## CL 80:7

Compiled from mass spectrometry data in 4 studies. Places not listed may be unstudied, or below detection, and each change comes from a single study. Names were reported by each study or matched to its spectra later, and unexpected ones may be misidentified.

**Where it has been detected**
- kidney (Mus musculus)  2 studies
- sciatic nerve (Mus musculus)  2 studies
- retina (Mus musculus)  1 study
- blood plasma (Mus musculus)  1 study

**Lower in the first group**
- left supraspinatus muscle of rats; 10 days after rotator cuff tear vs before tear: 2.2-fold (n=5)
- left supraspinatus muscle of rats; 30 days after rotator cuff tear vs before tear: 1.8-fold (n=5)
- left supraspinatus muscle of rats; 60 days after rotator cuff tear vs before tear: 2.2-fold (n=5)